Uncharacterized protein (SAOUHSC_00134), Staphylococcus aureus [Q2G1I8]

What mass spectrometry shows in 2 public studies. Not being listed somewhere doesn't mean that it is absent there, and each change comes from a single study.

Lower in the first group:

  Staphylococcus aureus USA300 JE2 strains grown in Mueller-Hinton broth | monensin-resistant mutant 2 vs susceptible parent strain | 4.3x (n=2)
  Staphylococcus aureus USA300 JE2 strains grown in Mueller-Hinton broth | monensin-resistant mutant 3 vs susceptible parent strain | 1.5x (n=2)
  Staphylococcus aureus USA300 JE2 strains grown in Mueller-Hinton broth | monensin-resistant mutant 4 vs susceptible parent strain | 5.1x (n=2)
  Staphylococcus aureus NCTC 8325 cultures in exponential growth phase | 3.13 µM I16 vs DMSO, exponential phase | 2.5x (n=3)
  Staphylococcus aureus NCTC 8325 cultures in stationary growth phase | 3.13 µM I16 vs DMSO, stationary phase | 2.3x (n=3)